Saccharomyces cerevisiae YML020W (Uncharacterized protein YML020W) [Q03722]

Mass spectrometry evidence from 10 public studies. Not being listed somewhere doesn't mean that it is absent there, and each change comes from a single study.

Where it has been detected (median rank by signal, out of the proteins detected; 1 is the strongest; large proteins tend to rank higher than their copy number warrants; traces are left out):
- cultured cells [#2200 of 3800 (6 studies, 970 to 3900)]

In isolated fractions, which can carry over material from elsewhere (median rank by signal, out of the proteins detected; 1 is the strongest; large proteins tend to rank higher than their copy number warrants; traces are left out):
- cultured cells, vacuoles [#480 of 2100 (1 study)]
- cultured cells, vacuolar membrane [#650 of 2600 (1 study)]
- cultured cells, 6,000 g pellet [#920 of 4000 (1 study)]
- cultured cells, 12,000 g pellet [#980 of 3600 (1 study)]
- cultured cells, 3,000 g pellet [#1100 of 3900 (1 study)]

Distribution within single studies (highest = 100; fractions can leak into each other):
- fractions of cultured cells: ER membranes, Rtn1 immunoisolation 100, carbonate-washed membranes 61, crude membranes 34, whole 17
- fractions of cultured cells: 6,000 g pellet 100, 3,000 g pellet 98, 1,000 g pellet 70, 12,000 g pellet 69, down to 78,000 g pellet 20

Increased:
- whole-cell homogenate of Saccharomyces cerevisiae (strain SSY122) cells grown in SCD medium | 2 ug/ml tunicamycin (3 h) vs untreated | quantified only in tunicamycin (n=3)

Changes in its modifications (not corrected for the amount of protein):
- S12 phosphorylation (Q03722): Saccharomyces cerevisiae wild-type cells grown in synthetic dextrose complete medium | nitrogen starvation vs exponential growth, wild type | 1.8-fold higher (n=6)
- S13 phosphorylation (Q03722): Saccharomyces cerevisiae wild-type cells grown in synthetic dextrose complete medium | nitrogen starvation vs exponential growth, wild type | 1.5-fold higher (n=6)
- S17 phosphorylation (Q03722): Saccharomyces cerevisiae wild-type cells grown in synthetic dextrose complete medium | nitrogen starvation vs exponential growth, wild type | 3.1-fold lower (n=6)
- S78 phosphorylation (Q03722): Saccharomyces cerevisiae wild-type cells grown in synthetic dextrose complete medium | nitrogen starvation vs exponential growth, wild type | 3.7-fold higher (n=6)